**Gsto1 Glutathione S-transferase omega-1, Mus musculus (entries 1 to 268 of 537)**

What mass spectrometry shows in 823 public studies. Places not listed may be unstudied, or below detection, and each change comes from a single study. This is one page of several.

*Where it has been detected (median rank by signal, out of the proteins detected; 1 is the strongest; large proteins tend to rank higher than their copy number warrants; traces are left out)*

- tear fluid; rank 10 of 1300 (2 studies, 8 to 11)
- stomach; rank 45 of 7700 (3 studies, 19 to 59)
- bEnd.3 cells; rank 40 of 5300 (2 studies, 12 to 67)
- trachea; rank 21 of 1300 (1 study)
- cornea; rank 20 of 1000 (2 studies, 16 to 23)
- cornea (Mus musculus with Homo sapiens); rank 23 of 830 (1 study)
- tenocytes; rank 63 of 6200 (1 study)
- intestinal epithelial cells; rank 88 of 7300 (1 study)
- saliva; rank 61 of 2700 (1 study)
- intestine; rank 92 of 6000 (4 studies, 65 to 110)
- pancreatic cancer cells; rank 110 of 7100 (1 study)
- alveolar type 2 cells; rank 79 of 3700 (1 study)
- distal colon; rank 110 of 6000 (1 study)
- muscle-tendon junction; rank 82 of 3400 (1 study)
- large intestine; rank 120 of 7300 (1 study)
- AML12 cells; rank 93 of 4100 (3 studies, 50 to 140)
- gastric epithelial cells; rank 97 of 4400 (1 study)
- skin fibroblasts; rank 110 of 5400 (1 study)
- bronchoalveolar lavage fluid; rank 29 of 320 (5 studies, 15 to 70)
- intestinal organoids; rank 110 of 4600 (3 studies, 44 to 340)
- RIL-175 cells; rank 72 of 1900 (1 study)
- small intestine; rank 130 of 5200 (3 studies, 64 to 160)
- proximal colon; rank 140 of 5900 (1 study)
- pericytes; rank 130 of 5000 (1 study)
- pancreatic cancer organoids; rank 140 of 5100 (1 study)
- colonic mucus; rank 75 of 1500 (1 study)
- jejunum; rank 140 of 4500 (4 studies, 23 to 210)
- NIH-3T3 cells; rank 150 of 4600 (8 studies, middle half 140 to 200)
- lung adenocarcinoma cells; rank 160 of 5500 (1 study)
- small intestine epithelium; rank 140 of 4200 (2 studies, 60 to 230)
- podocytes; rank 200 of 7400 (1 study)
- paw skin; rank 200 of 6900 (2 studies, 190 to 210)
- Paneth cells (Mus musculus with Salmonella enterica); rank 160 of 4600 (1 study)
- Paneth cells; rank 160 of 4600 (1 study)
- hepatoma cells; rank 230 of 8600 (1 study)
- small cell lung cancer cells; rank 190 of 5700 (1 study)
- BV-2 cells; rank 210 of 6000 (5 studies, 150 to 390)
- C2C12 cells; rank 230 of 6100 (2 studies, 210 to 260)
- MEF cells; rank 220 of 5100 (1 study)
- ileum; rank 190 of 3600 (2 studies, 150 to 230)
- soleus muscle; rank 180 of 3500 (8 studies, middle half 160 to 240)
- IMG microglial cells; rank 280 of 7700 (2 studies, 210 to 350)
- colon; rank 180 of 3300 (12 studies, middle half 140 to 210)
- cecum; rank 210 of 4200 (1 study)
- kidney (Mus musculus with Mouse kidney parvovirus); rank 150 of 2100 (1 study)
- BMA3.1A7 cells; rank 240 of 5500 (1 study)
- Hepa 1-6 cells; rank 270 of 6100 (2 studies, 80 to 450)
- iKras PDAC cells; rank 250 of 5100 (1 study)
- lung fibroblasts; rank 300 of 7100 (1 study)
- cancer-associated fibroblasts; rank 290 of 5500 (1 study)
- adipose tissue; rank 320 of 6500 (1 study)
- lung; rank 290 of 5000 (22 studies, middle half 160 to 490)
- intestinal dendritic cells; rank 100 of 580 (1 study)
- splenic red pulp macrophages; rank 340 of 6400 (1 study)
- cultured microglia; rank 360 of 7000 (1 study)
- reprogrammed hepatocytes; rank 260 of 3800 (1 study)
- C2C12 myotubes; rank 260 of 3800 (3 studies, 230 to 740)
- primary hepatocytes; rank 310 of 4900 (2 studies, 270 to 340)
- inhibitory forebrain neurons; rank 270 of 3800 (1 study)
- left ventricle; rank 300 of 4700 (6 studies, 230 to 430)
- embryonic fibroblasts; rank 310 of 4800 (26 studies, middle half 150 to 500)
- spinal cord macrophages; rank 420 of 8400 (1 study)
- leukemia stem cells; rank 370 of 6100 (2 studies, 360 to 370)
- circle of Willis; rank 300 of 4000 (1 study)
- neuroblastoma tumor; rank 440 of 8200 (2 studies, 390 to 480)
- 3T3-L1 adipocytes; rank 260 of 3000 (1 study)
- right ventricle; rank 340 of 4800 (4 studies, 240 to 460)
- Renca cells; rank 150 of 920 (1 study)
- preCFU-E bone marrow progenitors; rank 340 of 4400 (1 study)
- blastocyst; rank 330 of 4200 (5 studies, 70 to 1300)
- LLC cells; rank 380 of 5500 (1 study)
- ileum (Mus musculus with Schistosoma mansoni); rank 170 of 1100 (1 study)
- heart left ventricle; rank 260 of 2500 (8 studies, middle half 190 to 340)
- heart; rank 310 of 3400 (36 studies, middle half 260 to 410)
- gonadal adipose tissue; rank 420 of 6400 (1 study)
- gonadal white adipocytes; rank 460 of 7600 (1 study)
- preMegE bone marrow progenitors; rank 350 of 4200 (1 study)
- hematopoietic progenitor cells; rank 440 of 6600 (1 study)
- immortalized macrophages; rank 320 of 3400 (2 studies, 270 to 370)
- urinary catheter (Mus musculus with Enterococcus faecalis); rank 64 of 140 (1 study)
- pancreatic epithelial cells; rank 410 of 5400 (1 study)
- subcutaneous white adipose tissue; rank 440 of 6100 (3 studies, 310 to 590)
- AML cells; rank 430 of 5600 (1 study)
- epididymal white adipose tissue; rank 400 of 4800 (5 studies, 350 to 630)
- pelvis; rank 450 of 6100 (1 study)
- liver; rank 390 of 4500 (97 studies, middle half 280 to 560)
- Ba/F3 cells; rank 410 of 4900 (3 studies, 140 to 420)
- forearm bone; rank 470 of 6400 (1 study)
- spleen; rank 470 of 6300 (12 studies, middle half 350 to 640)
- colon epithelial cells; rank 410 of 4700 (5 studies, 250 to 720)
- visceral adipose tissue; rank 480 of 6300 (2 studies, 310 to 660)
- mammary tumor cells; rank 320 of 2800 (2 studies, 260 to 390)
- muscle stem cells; rank 470 of 5900 (2 studies, 290 to 640)
- immortalized bone marrow-derived macrophages; rank 410 of 4400 (5 studies, 110 to 640)
- Pfa1 cells; rank 400 of 4100 (1 study)
- peritoneal macrophages; rank 520 of 6800 (1 study)
- alveolar macrophages; rank 400 of 4000 (1 study)
- bone marrow inflammatory monocytes; rank 520 of 6700 (1 study)
- Pfa1 embryonic fibroblasts; rank 280 of 1900 (1 study)
- cardiac endothelial cells; rank 300 of 2100 (1 study)
- blood progenitor cells; rank 600 of 8300 (1 study)
- CLU177 cells; rank 430 of 4100 (1 study)
- midbrain; rank 470 of 5100 (1 study)
- back skin; rank 400 of 3600 (1 study)
- subcutaneous adipose tissue; rank 530 of 6200 (2 studies, 430 to 630)
- forepaw; rank 400 of 3500 (1 study)
- mast cells; rank 560 of 6600 (1 study)
- gastrocnemius muscle; rank 390 of 3100 (6 studies, 300 to 870)
- pancreas; rank 500 of 4800 (4 studies, 310 to 1000)
- colon crypt stem cells; rank 290 of 1600 (1 study)
- kidney medullary cells; rank 460 of 4200 (1 study)
- heart infarct border zone; rank 390 of 2900 (1 study)
- N9 microglia; rank 580 of 6300 (1 study)
- ovary; rank 610 of 6900 (2 studies, 600 to 620)
- LSK hematopoietic stem and progenitor cells; rank 290 of 1500 (1 study)
- cortical projection neurons; rank 280 of 1400 (1 study)
- preosteoclasts; rank 550 of 5600 (1 study)
- cortical astrocytes; rank 600 of 6500 (1 study)
- colon absorptive progenitor cells; rank 310 of 1600 (1 study)
- flexor digitorum brevis muscle; rank 310 of 1700 (1 study)
- bone marrow-derived dendritic cells (Mus musculus with Murine coronavirus); rank 390 of 2600 (1 study)
- Hoxb8-derived macrophages; rank 560 of 5100 (2 studies, 480 to 640)
- colon enterocytes; rank 300 of 1500 (1 study)
- hepatocytes; rank 570 of 5300 (4 studies, 300 to 1200)
- extensor digitorum longus muscle; rank 460 of 3400 (2 studies, 420 to 500)
- bone marrow-derived dendritic cells; rank 430 of 2900 (2 studies, 420 to 440)
- diaphragm; rank 630 of 6100 (1 study)
- submandibular gland; rank 510 of 3900 (1 study)
- bone marrow; rank 550 of 4400 (4 studies, 360 to 620)
- blood myeloid cells; rank 640 of 6000 (1 study)
- NSC-34 cells; rank 660 of 6300 (1 study)
- bone marrow neutrophils; rank 510 of 3700 (4 studies, 440 to 910)
- fibroblasts; rank 670 of 6400 (2 studies, 660 to 680)
- lymph node fibroblastic reticular cells; rank 450 of 2800 (1 study)
- skeletal muscle; rank 490 of 3200 (15 studies, middle half 380 to 720)
- spinal cord stem cell cultures; rank 600 of 4900 (1 study)
- macrophages; rank 640 of 5500 (2 studies, 560 to 720)
- hippocampal neurons; rank 760 of 7300 (2 studies, 660 to 850)
- brown adipose tissue; rank 570 of 3800 (12 studies, middle half 440 to 730)
- forebrain excitatory neurons; rank 630 of 4700 (1 study)
- Y1 cells; rank 540 of 3400 (1 study)
- muscle; rank 550 of 3500 (2 studies, 530 to 570)
- prostate; rank 520 of 3100 (2 studies, 470 to 570)
- kidney; rank 670 of 5100 (26 studies, middle half 430 to 1100)
- mIMCD-3 cells; rank 670 of 5100 (2 studies, 420 to 920)
- type II pneumocytes; rank 380 of 1600 (1 study)
- sublingual gland; rank 590 of 3900 (1 study)
- liver sinusoidal endothelial cells; rank 760 of 6500 (1 study)
- cardiomyocytes; rank 400 of 1800 (3 studies, 300 to 530)
- skin; rank 500 of 2600 (4 studies, 240 to 780)
- calvaria; rank 660 of 4600 (1 study)
- bone marrow monocytes; rank 630 of 4100 (1 study)
- LM3 cells; rank 750 of 5800 (1 study)
- lens fiber cells; rank 480 of 2300 (1 study)
- bone marrow-derived macrophages; rank 650 of 4300 (12 studies, middle half 450 to 1100)
- femur; rank 610 of 3700 (2 studies, 500 to 720)
- MPC3 cells; rank 500 of 2500 (1 study)
- feces (microbial community with Mus musculus); rank 270 of 750 (1 study)
- somites; rank 880 of 7500 (1 study)
- bone marrow-derived macrophages (Mus musculus with Mycobacterium avium); rank 470 of 2100 (1 study)
- anterior presomitic mesoderm; rank 880 of 7500 (1 study)
- colon (Mus musculus with Citrobacter rodentium); rank 710 of 4700 (1 study)
- left atrium; rank 750 of 5300 (2 studies, 240 to 1300)
- posterior presomitic mesoderm; rank 890 of 7400 (1 study)
- Hoxb8-FL cells; rank 560 of 2600 (1 study)
- J774A.1 cells; rank 840 of 5900 (1 study)
- hematopoietic stem cells; rank 430 of 1500 (3 studies, 410 to 530)
- synovial fluid; rank 490 of 2000 (1 study)
- EpH4 cells; rank 470 of 1800 (1 study)
- NCU10K cells; rank 680 of 3600 (1 study)
- hypothalamus; rank 710 of 3900 (9 studies, middle half 470 to 1100)
- hippocampal CA pyramidal cell layer; rank 700 of 3800 (1 study)
- quadriceps muscle; rank 630 of 3100 (3 studies, 380 to 1000)
- osteoclasts; rank 670 of 3400 (1 study)
- RAW264.7 cells; rank 820 of 5100 (4 studies, 490 to 1000)
- TtT/GF cells; rank 510 of 2000 (1 study)
- microglia; rank 870 of 5600 (10 studies, middle half 650 to 1200)
- cortical neurons; rank 840 of 5200 (8 studies, middle half 640 to 1400)
- colon epithelium (Mus musculus with Citrobacter rodentium); rank 940 of 6300 (1 study)
- right atrium; rank 870 of 5500 (2 studies, 270 to 1500)
- monocytic MDSCs; rank 510 of 1900 (1 study)
- ML-1 cells; rank 990 of 7000 (1 study)
- urine; rank 530 of 2000 (1 study)
- pulmonary artery smooth muscle cells; rank 570 of 2200 (1 study)
- sciatic nerve; rank 890 of 5500 (6 studies, 790 to 1900)
- blood plasma; rank 260 of 460 (9 studies, middle half 220 to 370)
- dorsal root ganglion; rank 1100 of 7900 (3 studies, 990 to 3100)
- lung neutrophils; rank 800 of 4000 (2 studies, 520 to 1100)
- Hoxb8 progenitor cells; rank 880 of 4800 (1 study)
- spinal cord neural stem cells; rank 940 of 5400 (1 study)
- dentate gyrus granule cell layer; rank 790 of 3700 (1 study)
- thoracic aorta; rank 1200 of 7900 (1 study)
- ascites; rank 500 of 1500 (2 studies, 400 to 590)
- colon secretory progenitor cells; rank 440 of 1100 (1 study)
- colon tuft cells; rank 380 of 830 (1 study)
- primary neurons; rank 1300 of 9200 (1 study)
- thymus; rank 1200 of 7800 (3 studies, 620 to 1400)
- kidney tubules; rank 1000 of 6100 (2 studies, 770 to 1300)
- hippocampus; rank 880 of 4300 (42 studies, middle half 680 to 1300)
- seminal vesicle; rank 320 of 560 (1 study)
- CD8+ T cells; rank 1100 of 6700 (12 studies, middle half 870 to 1700)
- C2C12 myoblasts; rank 580 of 1700 (1 study)
- peritoneal exudate cells; rank 970 of 4700 (1 study)
- MutuDC cells; rank 1100 of 6400 (1 study)
- cortical cultures; rank 920 of 4200 (1 study)
- primary myoblasts; rank 1000 of 5000 (2 studies, 910 to 1100)
- intestinal crypts; rank 870 of 3800 (2 studies, 100 to 1600)
- calvarial osteoblasts; rank 1000 of 4800 (1 study)
- cytotoxic T cells; rank 1200 of 6600 (5 studies, 630 to 1400)
- blood serum; rank 390 of 680 (4 studies, 200 to 550)
- cerebral cortex; rank 1100 of 5400 (12 studies, middle half 910 to 1500)
- cortico-hippocampal neurons; rank 940 of 3800 (1 study)
- brain; rank 1100 of 5100 (41 studies, middle half 780 to 1500)
- cortical cultures (Mus musculus with Human alphaherpesvirus 1); rank 980 of 4100 (1 study)
- tibialis anterior muscle; rank 680 of 2000 (3 studies, 390 to 1300)
- cultured hippocampal neurons; rank 1000 of 4400 (1 study)
- renal proximal tubule cells; rank 700 of 2000 (1 study)
- morula; rank 1000 of 4300 (2 studies, 960 to 1100)
- aorta; rank 1000 of 4000 (4 studies, 900 to 1500)
- thalamus; rank 1500 of 8800 (1 study)
- astrocytes; rank 1300 of 6800 (2 studies, 300 to 2300)
- neural stem cells; rank 1000 of 4000 (3 studies, 99 to 2400)
- rectus femoris muscle; rank 830 of 2700 (1 study)
- lung tumor-derived cells; rank 690 of 1800 (1 study)
- cerebellum; rank 1200 of 5500 (9 studies, middle half 860 to 2100)
- prefrontal cortex; rank 1200 of 5600 (4 studies, 1100 to 1900)
- tendon; rank 880 of 3000 (2 studies, 330 to 1400)
- muscle satellite cells; rank 850 of 2700 (1 study)
- cardiac outflow tract; rank 1300 of 6200 (1 study)
- γδT17 cells; rank 1300 of 6100 (1 study)
- gonadal white adipose tissue; rank 540 of 1000 (1 study)
- corpus callosum; rank 1200 of 5100 (2 studies)
- retina; rank 1100 of 4400 (13 studies, middle half 680 to 1700)
- peritoneal mast cells; rank 1200 of 4700 (1 study)
- granulosa cells; rank 970 of 3200 (1 study)
- RAW264.7 cells (Mus musculus with Streptococcus suis); rank 910 of 2800 (1 study)
- blood basophils; rank 1000 of 3700 (1 study)
- cortex; rank 1100 of 4200 (3 studies, 620 to 1800)
- KPK cells; rank 1100 of 3700 (1 study)
- pancreatic islets; rank 1500 of 7200 (4 studies, 700 to 2200)
- neural progenitor cells; rank 1200 of 4600 (2 studies, 910 to 1500)
- peripheral nerve; rank 960 of 2900 (1 study)
- embryonic cerebral cortex; rank 1400 of 6200 (2 studies, 760 to 2000)
- MH22a cells; rank 1400 of 6300 (1 study)
- neocortex; rank 1300 of 5100 (1 study)
- MIN6 cells; rank 1700 of 8300 (1 study)
- oocytes; rank 1100 of 3600 (4 studies, 720 to 2900)
- glomeruli; rank 1800 of 9700 (1 study)
- brainstem; rank 1300 of 5000 (2 studies, 930 to 1700)
- B16 cells; rank 1400 of 5600 (1 study)
- T cells; rank 1500 of 6800 (2 studies, 730 to 2300)
- lung tumor; rank 1400 of 5500 (1 study)
- oocytes and preimplantation embryos; rank 960 of 2600 (1 study)
- embryo; rank 1400 of 5400 (2 studies)
- head; rank 1400 of 5800 (1 study)
- CD4+ T cells; rank 1600 of 7100 (7 studies, 1100 to 3100)
- spinal cord; rank 1100 of 3300 (5 studies, 900 to 1600)
- CGR8 cells; rank 1500 of 6000 (1 study)
- B16-F10 cells; rank 1700 of 7400 (1 study)
- liver-recruited macrophages; rank 1300 of 4600 (1 study)
- lineage-negative bone marrow cells; rank 1200 of 4000 (1 study)
- mammary xenograft tumor (Homo sapiens with Mus musculus); rank 1800 of 8100 (1 study)
- ear dermis; rank 870 of 2000 (1 study)
- cortical neurons (Mus musculus with West Nile virus); rank 1400 of 4800 (1 study)
- pluripotent stem cells; rank 1700 of 7000 (1 study)
- striatum; rank 1500 of 5700 (7 studies, 480 to 1800)
- activated splenocytes; rank 1500 of 5000 (1 study)
- spermatogonia; rank 1600 of 5900 (2 studies, 1100 to 2100)